Amuc_0148, Saccharopine dehydrogenase, Akkermansia muciniphila [B2ULU8]

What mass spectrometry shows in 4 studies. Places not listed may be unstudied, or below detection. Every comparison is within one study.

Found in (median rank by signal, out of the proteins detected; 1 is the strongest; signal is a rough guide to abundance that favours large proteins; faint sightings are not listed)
* cultured cells [no. 200 of 1100 (2 studies, 200 to 210)]
* feces (Mus musculus with Bacteroides caecimuris with Akkermansia muciniphila) [no. 1900 of 3900 (1 study)]

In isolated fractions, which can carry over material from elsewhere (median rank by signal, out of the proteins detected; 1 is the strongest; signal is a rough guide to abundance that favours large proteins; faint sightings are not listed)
* cultured cells, extracellular vesicles [no. 170 of 1200 (1 study)]
* cultured cells, EV-free supernatant [no. 210 of 1000 (1 study)]

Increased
* feces of gnotobiotic mice colonized with Bacteroides caecimuris; added Akkermansia muciniphila vs Bacteroides caecimuris alone, in control mice: quantified only in wild type, +Akkermansia (n=6)
* feces of gnotobiotic mice colonized with Bacteroides caecimuris; added Akkermansia muciniphila vs Bacteroides caecimuris alone, in Hsp60-deleted mice: quantified only in Hsp60 deletion, +Akkermansia (n=6)